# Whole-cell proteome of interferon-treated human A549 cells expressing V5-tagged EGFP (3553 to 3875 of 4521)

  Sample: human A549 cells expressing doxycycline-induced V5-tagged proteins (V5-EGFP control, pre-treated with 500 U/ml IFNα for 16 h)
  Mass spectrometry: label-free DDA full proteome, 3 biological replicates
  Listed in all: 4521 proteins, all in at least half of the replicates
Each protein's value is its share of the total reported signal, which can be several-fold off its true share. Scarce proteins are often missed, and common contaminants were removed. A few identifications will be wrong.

| Gene | Name | Abundance (ppm) |
| --- | --- | --- |
| CBX8 | Chromobox protein homolog 8 | 18 |
| NT5C3B | 7-methylguanosine phosphate-specific 5'-nucleotidase | 18 |
| SENP3 | Sentrin-specific protease 3 | 18 |
| POLE4 | DNA polymerase epsilon subunit 4 | 18 |
| ARID1A | AT-rich interactive domain-containing protein 1A | 18 |
| PACS1 | Phosphofurin acidic cluster sorting protein 1 | 18 |
| SRSF4 | Serine/arginine-rich splicing factor 4 | 18 |
| HSPA13 | Heat shock 70 kDa protein 13 | 18 |
| ECD | Protein ecdysoneless homolog | 18 |
| PEX11B | Peroxisomal membrane protein 11B | 18 |
| TBC1D15 | TBC1 domain family member 15 | 18 |
| RTN4IP1 | NAD(P)H oxidoreductase RTN4IP1, mitochondrial | 18 |
| NELFCD | Negative elongation factor C/D | 18 |
| KRI1 | Protein KRI1 homolog | 18 |
| ALKBH5 | RNA demethylase ALKBH5 | 18 |
| CNOT10 | CCR4-NOT transcription complex subunit 10 | 18 |
| RELCH | RAB11-binding protein RELCH | 18 |
| TRIM26 | Tripartite motif-containing protein 26 | 18 |
| SLC25A12 | Electrogenic aspartate/glutamate antiporter SLC25A12, mitochondrial | 18 |
| ACSL4 | Long-chain-fatty-acid--CoA ligase 4 | 18 |
| P4HA2 | Prolyl 4-hydroxylase subunit alpha-2 | 18 |
| TAX1BP1 | Tax1-binding protein 1 | 18 |
| POM121C/POM121B | Nuclear envelope pore membrane protein POM 121C | 18 |
| CD58 | Lymphocyte function-associated antigen 3 | 18 |
| TLK2 | Serine/threonine-protein kinase tousled-like 2 | 18 |
| GOLGA5 | Golgin subfamily A member 5 | 18 |
| ARHGAP29 | Rho GTPase-activating protein 29 | 18 |
| ARL15 | ADP-ribosylation factor-like protein 15 | 18 |
| PLIN2 | Perilipin-2 | 18 |
| MRPS15 | Small ribosomal subunit protein uS15m | 18 |
| COMMD7 | COMM domain-containing protein 7 | 18 |
| UBP1 | Upstream-binding protein 1 | 18 |
| GCC2 | GRIP and coiled-coil domain-containing protein 2 | 18 |
| BRD3 | Bromodomain-containing protein 3 | 18 |
| RPP40 | Ribonuclease P protein subunit p40 | 18 |
| PGM2L1 | Glucose 1,6-bisphosphate synthase | 18 |
| CLASRP | CLK4-associating serine/arginine rich protein | 18 |
| SCAMP4 | Secretory carrier-associated membrane protein 4 | 18 |
| C15orf40 | UPF0235 protein C15orf40 | 18 |
| CNOT11 | CCR4-NOT transcription complex subunit 11 | 18 |
| PRORP | Mitochondrial ribonuclease P catalytic subunit | 18 |
| HDHD2 | Haloacid dehalogenase-like hydrolase domain-containing protein 2 | 18 |
| POU2F1/POU2F2/POU2F3 | POU domain, class 2, transcription factor 1 | 18 |
| AAMDC | Mth938 domain-containing protein | 18 |
| MRI1 | Methylthioribose-1-phosphate isomerase | 18 |
| VMA22 | Vacuolar ATPase assembly protein VMA22 | 18 |
| REPS1 | RalBP1-associated Eps domain-containing protein 1 | 18 |
| DIP2B | Disco-interacting protein 2 homolog B | 18 |
| CLGN | Calmegin | 18 |
| PHLDB2 | Pleckstrin homology-like domain family B member 2 | 18 |
| DVL2 | Segment polarity protein dishevelled homolog DVL-2 | 18 |
| RING1 | E3 ubiquitin-protein ligase RING1 | 18 |
| GSKIP | GSK3B-interacting protein | 18 |
| DCTN6 | Dynactin subunit 6 | 18 |
| ACSS1 | Acetyl-coenzyme A synthetase 2-like, mitochondrial | 18 |
| SCYL2 | SCY1-like protein 2 | 17 |
| FAM83G | Protein FAM83G | 17 |
| SAP130 | Histone deacetylase complex subunit SAP130 | 17 |
| GDAP1 | Ganglioside-induced differentiation-associated protein 1 | 17 |
| ZFYVE16 | Zinc finger FYVE domain-containing protein 16 | 17 |
| CARNMT1 | Carnosine N-methyltransferase | 17 |
| RNASEH2B | Ribonuclease H2 subunit B | 17 |
| INPPL1 | Phosphatidylinositol 3,4,5-trisphosphate 5-phosphatase 2 | 17 |
| COQ7 | NADPH-dependent 3-demethoxyubiquinone 3-hydroxylase, mitochondrial | 17 |
| VPS13D | Intermembrane lipid transfer protein VPS13D | 17 |
| DOK3 | Docking protein 3 | 17 |
| STK39 | STE20/SPS1-related proline-alanine-rich protein kinase | 17 |
| ASCC2 | Activating signal cointegrator 1 complex subunit 2 | 17 |
| ANO6 | Anoctamin-6 | 17 |
| WFS1 | Wolframin | 17 |
| MT-ND4 | NADH-ubiquinone oxidoreductase chain 4 | 17 |
| GSTZ1 | Maleylacetoacetate isomerase | 17 |
| KANK2 | KN motif and ankyrin repeat domain-containing protein 2 | 17 |
| IGF2R | Cation-independent mannose-6-phosphate receptor | 17 |
| XRCC4 | DNA repair protein XRCC4 | 17 |
| DDX55 | ATP-dependent RNA helicase DDX55 | 17 |
| BPTF | Nucleosome-remodeling factor subunit BPTF | 17 |
| PAXX | Protein PAXX | 17 |
| NAA38 | N-alpha-acetyltransferase 38, NatC auxiliary subunit | 17 |
| DENND4C | DENN domain-containing protein 4C | 17 |
| PHF23 | PHD finger protein 23 | 17 |
| PTRH1 | Peptidyl-tRNA hydrolase | 17 |
| RFT1 | Man(5)GlcNAc(2)-PP-dolichol translocation protein RFT1 | 17 |
| SLAIN2 | SLAIN motif-containing protein 2 | 17 |
| RPP25L | Ribonuclease P protein subunit p25-like protein | 17 |
| CRADD | Death domain-containing protein CRADD | 17 |
| RFC1 | Replication factor C subunit 1 | 17 |
| PLEKHA6 | Pleckstrin homology domain-containing family A member 6 | 17 |
| COG2 | Conserved oligomeric Golgi complex subunit 2 | 17 |
| METTL26 | Methyltransferase-like 26 | 17 |
| CHD8 | Chromodomain-helicase-DNA-binding protein 8 | 17 |
| SP3 | Transcription factor Sp3 | 17 |
| CTTNBP2NL | CTTNBP2 N-terminal-like protein | 17 |
| NUDT16 | U8 snoRNA-decapping enzyme | 17 |
| FAS | Tumor necrosis factor receptor superfamily member 6 | 17 |
| FAIM | Fas apoptotic inhibitory molecule 1 | 17 |
| RBMS1 | RNA-binding motif, single-stranded-interacting protein 1 | 17 |
| RIOK2 | Serine/threonine-protein kinase RIO2 | 17 |
| NOP14 | Nucleolar protein 14 | 17 |
| CASC3 | Protein CASC3 | 17 |
| PLPP2 | Phospholipid phosphatase 2 | 17 |
| RIOK1 | Serine/threonine-protein kinase RIO1 | 17 |
| HARS2 | Histidine--tRNA ligase, mitochondrial | 17 |
| MRPL22 | Large ribosomal subunit protein uL22m | 17 |
| MLLT11 | Protein AF1q | 17 |
| DCXR | L-xylulose reductase | 17 |
| NCAPG2 | Condensin-2 complex subunit G2 | 17 |
| LCMT1 | Leucine carboxyl methyltransferase 1 | 17 |
| NEMP1 | Nuclear envelope integral membrane protein 1 | 17 |
| CHMP6 | Charged multivesicular body protein 6 | 17 |
| MTFR1 | Mitochondrial fission regulator 1 | 17 |
| C17orf75 | Protein Njmu-R1 | 17 |
| PTPN6 | Tyrosine-protein phosphatase non-receptor type 6 | 17 |
| CCZ1/CCZ1B | Vacuolar fusion protein CCZ1 homolog | 17 |
| MAP2K6 | Dual specificity mitogen-activated protein kinase kinase 6 | 17 |
| NARS2 | Asparaginyl-tRNA synthetase | 17 |
| GBP4 | Guanylate-binding protein 4 | 17 |
| PCYT2 | Ethanolamine-phosphate cytidylyltransferase | 17 |
| YIPF3 | Protein YIPF3 | 17 |
| PIK3R4 | Phosphoinositide 3-kinase regulatory subunit 4 | 17 |
| HELZ2 | 3'-5' exoribonuclease HELZ2 | 17 |
| RPS6KB1 | Ribosomal protein S6 kinase beta-1 | 17 |
| LRSAM1 | E3 ubiquitin-protein ligase LRSAM1 | 17 |
| SLC39A10 | Zinc transporter ZIP10 | 17 |
| EPS15 | Epidermal growth factor receptor substrate 15 | 17 |
| SURF2 | Surfeit locus protein 2 | 17 |
| POLR1D | DNA-directed RNA polymerases I and III subunit RPAC2 | 17 |
| PDLIM2 | PDZ and LIM domain protein 2 | 17 |
| SRPK2 | SRSF protein kinase 2 | 17 |
| LTN1 | E3 ubiquitin-protein ligase listerin | 17 |
| SCRN3 | Secernin-3 | 17 |
| LSR | Lipolysis-stimulated lipoprotein receptor | 17 |
| CHID1 | Chitinase domain-containing protein 1 | 17 |
| TLR9 | Toll-like receptor 9 | 17 |
| GALNS | N-acetylgalactosamine-6-sulfatase | 17 |
| PRR15 | Proline-rich protein 15 | 17 |
| RPRD2 | Regulation of nuclear pre-mRNA domain-containing protein 2 | 17 |
| MET | Hepatocyte growth factor receptor | 16 |
| AMPD2 | AMP deaminase 2 | 16 |
| ROBO1 | Roundabout homolog 1 | 16 |
| DERL2 | Derlin-2 | 16 |
| NCBP3 | Nuclear cap-binding protein subunit 3 | 16 |
| DDX52 | Probable ATP-dependent RNA helicase DDX52 | 16 |
| LRATD2 | Protein LRATD2 | 16 |
| HAUS8 | HAUS augmin-like complex subunit 8 | 16 |
| CCN1 | CCN family member 1 | 16 |
| MRPL20 | Large ribosomal subunit protein bL20m | 16 |
| ZNF428 | Zinc finger protein 428 | 16 |
| KNTC1 | Kinetochore-associated protein 1 | 16 |
| ARRB2 | Beta-arrestin-2 | 16 |
| KIF13B | Kinesin-like protein KIF13B | 16 |
| CENPF | Centromere protein F | 16 |
| FBXO21 | F-box only protein 21 | 16 |
| WDR33 | pre-mRNA 3' end processing protein WDR33 | 16 |
| SDE2 | Splicing regulator SDE2 | 16 |
| CAMK2G | Calcium/calmodulin-dependent protein kinase type II subunit gamma | 16 |
| TNPO2 | Transportin-2 | 16 |
| PDIA5 | Protein disulfide-isomerase A5 | 16 |
| CEP55 | Centrosomal protein of 55 kDa | 16 |
| EXOC1 | Exocyst complex component 1 | 16 |
| PLCD3 | 1-phosphatidylinositol 4,5-bisphosphate phosphodiesterase delta-3 | 16 |
| FRG1 | Protein FRG1 | 16 |
| ITPRIP | Inositol 1,4,5-trisphosphate receptor-interacting protein | 16 |
| NSL1 | Kinetochore-associated protein NSL1 homolog | 16 |
| RNF14 | E3 ubiquitin-protein ligase RNF14 | 16 |
| ELP2 | Elongator complex protein 2 | 16 |
| EXOC3 | Exocyst complex component 3 | 16 |
| C11orf68 | UPF0696 protein C11orf68 | 16 |
| LSS | Lanosterol synthase | 16 |
| FIBP | Acidic fibroblast growth factor intracellular-binding protein | 16 |
| PDRG1 | p53 and DNA damage-regulated protein 1 | 16 |
| HPS6 | BLOC-2 complex member HPS6 | 16 |
| ARK2N | Protein ARK2N | 16 |
| CNOT3 | CCR4-NOT transcription complex subunit 3 | 16 |
| LPCAT3 | Lysophospholipid acyltransferase 5 | 16 |
| PPIC | Peptidyl-prolyl cis-trans isomerase C | 16 |
| SUN1 | SUN domain-containing protein 1 | 16 |
| INPP4B | Inositol polyphosphate 4-phosphatase type II | 16 |
| THYN1 | Thymocyte nuclear protein 1 | 16 |
| AKAP9 | A-kinase anchor protein 9 | 16 |
| WDR3 | WD repeat-containing protein 3 | 16 |
| PDF | Peptide deformylase, mitochondrial | 16 |
| VPS36 | Vacuolar protein-sorting-associated protein 36 | 16 |
| MED15 | Mediator of RNA polymerase II transcription subunit 15 | 16 |
| EIF2D | Eukaryotic translation initiation factor 2D | 16 |
| CPT2 | Carnitine O-palmitoyltransferase 2, mitochondrial | 16 |
| PAPSS1 | Bifunctional 3'-phosphoadenosine 5'-phosphosulfate synthase 1 | 16 |
| PTDSS2 | Phosphatidylserine synthase 2 | 16 |
| QRICH1 | Transcriptional regulator QRICH1 | 16 |
| BAIAP2 | BAR/IMD domain-containing adapter protein 2 | 16 |
| SELENBP1 | Methanethiol oxidase | 16 |
| ORC2 | Origin recognition complex subunit 2 | 16 |
| TRIM65 | E3 ubiquitin-protein ligase TRIM65 | 16 |
| CEP41 | Centrosomal protein of 41 kDa | 16 |
| UFSP2 | Ufm1-specific protease 2 | 16 |
| RRP36 | Ribosomal RNA processing protein 36 homolog | 16 |
| FHOD1 | FH1/FH2 domain-containing protein 1 | 16 |
| DAPK1 | Death-associated protein kinase 1 | 16 |
| RRM2B | Ribonucleoside-diphosphate reductase subunit M2 B | 16 |
| KLHDC4 | Kelch domain-containing protein 4 | 16 |
| XPC | DNA repair protein complementing XP-C cells | 16 |
| REPIN1 | DNA-binding protein REPIN1 | 16 |
| MCAT | Malonyl-CoA-acyl carrier protein transacylase, mitochondrial | 16 |
| FCHO2 | F-BAR domain only protein 2 | 16 |
| FAM234A | Protein FAM234A | 16 |
| CCNH | Cyclin-H | 16 |
| REEP4 | Receptor expression-enhancing protein 4 | 16 |
| RAP1GAP | Rap1 GTPase-activating protein 1 | 16 |
| GNA11 | Guanine nucleotide-binding protein subunit alpha-11 | 16 |
| CLN3 | Battenin | 16 |
| IFT25 | Intraflagellar transport protein 25 homolog | 15 |
| UBAC2 | Ubiquitin-associated domain-containing protein 2 | 15 |
| AFAP1 | Actin filament-associated protein 1 | 15 |
| USP24 | Ubiquitin carboxyl-terminal hydrolase 24 | 15 |
| NSMCE1 | Non-structural maintenance of chromosomes element 1 homolog | 15 |
| SRGAP2 | SLIT-ROBO Rho GTPase-activating protein 2 | 15 |
| TRIM56 | E3 ubiquitin-protein ligase TRIM56 | 15 |
| NCDN | Neurochondrin | 15 |
| GTF3C4 | General transcription factor 3C polypeptide 4 | 15 |
| LLGL2 | LLGL scribble cell polarity complex component 2 | 15 |
| TMEM65 | Transmembrane protein 65 | 15 |
| BAG5 | BAG family molecular chaperone regulator 5 | 15 |
| UBE2E2/UBE2E3 | Ubiquitin-conjugating enzyme E2 E2 | 15 |
| NSMCE4A | Non-structural maintenance of chromosomes element 4 homolog A | 15 |
| GPAA1 | GPI-anchor transamidase component GPAA1 | 15 |
| ABRAXAS2 | BRISC complex subunit Abraxas 2 | 15 |
| VPS35L | VPS35 endosomal protein-sorting factor-like | 15 |
| SNX9 | Sorting nexin-9 | 15 |
| PSMG3 | Proteasome assembly chaperone 3 | 15 |
| NOM1 | Nucleolar MIF4G domain-containing protein 1 | 15 |
| THBS1 | Thrombospondin-1 | 15 |
| GPT2 | Alanine aminotransferase 2 | 15 |
| TUBGCP3 | Gamma-tubulin complex component 3 | 15 |
| LMAN2L | VIP36-like protein | 15 |
| GAN | Gigaxonin | 15 |
| ANKRD28 | Serine/threonine-protein phosphatase 6 regulatory ankyrin repeat subunit A | 15 |
| CMBL | Carboxymethylenebutenolidase homolog | 15 |
| CHAF1B | Chromatin assembly factor 1 subunit B | 15 |
| IFI44 | Interferon-induced protein 44 | 15 |
| MAP1S | Microtubule-associated protein 1S | 15 |
| MRPL32 | Large ribosomal subunit protein bL32m | 15 |
| CRYZL1 | Quinone oxidoreductase-like protein 1 | 15 |
| NAA35 | N-alpha-acetyltransferase 35, NatC auxiliary subunit | 15 |
| EIF4G3 | Eukaryotic translation initiation factor 4 gamma 3 | 15 |
| AACS | Acetoacetyl-CoA synthetase | 15 |
| ARFGEF2 | Brefeldin A-inhibited guanine nucleotide-exchange protein 2 | 15 |
| CYP51A1 | Lanosterol 14-alpha demethylase | 15 |
| CMTR1 | Cap-specific mRNA (nucleoside-2'-O-)-methyltransferase 1 | 15 |
| NVL | Nuclear valosin-containing protein-like | 15 |
| TOE1 | Target of EGR1 protein 1 | 15 |
| FAM114A2 | Protein FAM114A2 | 15 |
| FAM83D | Protein FAM83D | 15 |
| MLYCD | Malonyl-CoA decarboxylase, mitochondrial | 15 |
| PALS1 | Protein PALS1 | 15 |
| PPIG | Peptidyl-prolyl cis-trans isomerase G | 15 |
| MDN1 | Midasin | 15 |
| FBXL18 | F-box/LRR-repeat protein 18 | 15 |
| PARP2 | Poly [ADP-ribose] polymerase 2 | 15 |
| CRAT | Carnitine O-acetyltransferase | 15 |
| PPP4R3B | Serine/threonine-protein phosphatase 4 regulatory subunit 3B | 15 |
| EML2 | Echinoderm microtubule-associated protein-like 2 | 15 |
| OXSM | 3-oxoacyl-[acyl-carrier-protein] synthase, mitochondrial | 15 |
| GAPVD1 | GTPase-activating protein and VPS9 domain-containing protein 1 | 15 |
| CHEK1 | Serine/threonine-protein kinase Chk1 | 15 |
| CAMSAP2 | Calmodulin-regulated spectrin-associated protein 2 | 15 |
| GOLGA7 | Golgin subfamily A member 7 | 15 |
| ZRANB2 | Zinc finger Ran-binding domain-containing protein 2 | 15 |
| NCS1 | Neuronal calcium sensor 1 | 15 |
| DCDC2 | Doublecortin domain-containing protein 2 | 15 |
| TFIP11 | Tuftelin-interacting protein 11 | 15 |
| PDCD2L | Programmed cell death protein 2-like | 15 |
| FOXK2 | Forkhead box protein K2 | 15 |
| NELFE | Negative elongation factor E | 15 |
| SPG21 | Maspardin | 15 |
| VPS16 | Vacuolar protein sorting-associated protein 16 homolog | 15 |
| GPRIN2 | G protein-regulated inducer of neurite outgrowth 2 | 15 |
| ELOVL7 | Very long chain fatty acid elongase 7 | 15 |
| CDK9 | Cyclin-dependent kinase 9 | 15 |
| CDK5RAP1 | Mitochondrial tRNA methylthiotransferase CDK5RAP1 | 15 |
| MALT1 | Mucosa-associated lymphoid tissue lymphoma translocation protein 1 | 15 |
| SLC35E1 | Solute carrier family 35 member E1 | 15 |
| NHSL3 | NHS-like protein 3 | 15 |
| JAK1 | Tyrosine-protein kinase JAK1 | 15 |
| NAA30 | N-alpha-acetyltransferase 30 | 15 |
| SNX4 | Sorting nexin-4 | 15 |
| MCCC1 | Methylcrotonoyl-CoA carboxylase subunit alpha, mitochondrial | 15 |
| TRAPPC5 | Trafficking protein particle complex subunit 5 | 15 |
| RPS6KA1 | Ribosomal protein S6 kinase alpha-1 | 15 |
| HPS3 | BLOC-2 complex member HPS3 | 15 |
| STXBP1 | Syntaxin-binding protein 1 | 15 |
| NSMCE3 | Non-structural maintenance of chromosomes element 3 homolog | 15 |
| UNC119B | Protein unc-119 homolog B | 15 |
| OSBPL11 | Oxysterol-binding protein-related protein 11 | 15 |
| RBMXL1 | RNA binding motif protein, X-linked-like-1 | 14 |
| RAB11FIP5 | Rab11 family-interacting protein 5 | 14 |
| SNAPIN | SNARE-associated protein Snapin | 14 |
| CRLF3 | Cytokine receptor-like factor 3 | 14 |
| SSH3 | Protein phosphatase Slingshot homolog 3 | 14 |
| IGF2BP2 | Insulin-like growth factor 2 mRNA-binding protein 2 | 14 |
| STK38 | Serine/threonine-protein kinase 38 | 14 |
| GTPBP1 | GTP-binding protein 1 | 14 |
| ITCH | E3 ubiquitin-protein ligase Itchy homolog | 14 |
| OTUD4 | OTU domain-containing protein 4 | 14 |
| CLP1 | Polyribonucleotide 5'-hydroxyl-kinase Clp1 | 14 |
| CFAP298 | Cilia- and flagella-associated protein 298 | 14 |
| C1GALT1C1 | C1GALT1-specific chaperone 1 | 14 |
| NKAP | NF-kappa-B-activating protein | 14 |
| MBD2 | Methyl-CpG-binding domain protein 2 | 14 |
| PHKG2 | Phosphorylase b kinase gamma catalytic chain, liver/testis isoform | 14 |
| PLEKHG3 | Pleckstrin homology domain-containing family G member 3 | 14 |
| GHDC | GH3 domain-containing protein | 14 |
| RSF1 | Remodeling and spacing factor 1 | 14 |
| MTIF2 | Translation initiation factor IF-2, mitochondrial | 14 |
| EHBP1L1 | EH domain-binding protein 1-like protein 1 | 14 |
| CSGALNACT1 | Chondroitin sulfate N-acetylgalactosaminyltransferase 1 | 14 |
| LAMTOR2 | Ragulator complex protein LAMTOR2 | 14 |
| DNAJC13 | DnaJ homolog subfamily C member 13 | 14 |
| SRFBP1 | Serum response factor-binding protein 1 | 14 |
| SCLY | Selenocysteine lyase | 14 |
| CASP4 | Caspase-4 | 14 |
| LGR4 | Leucine-rich repeat-containing G-protein coupled receptor 4 | 14 |
| MGAT2 | Alpha-1,6-mannosyl-glycoprotein 2-beta-N-acetylglucosaminyltransferase | 14 |
| SGPP1 | Sphingosine-1-phosphate phosphatase 1 | 14 |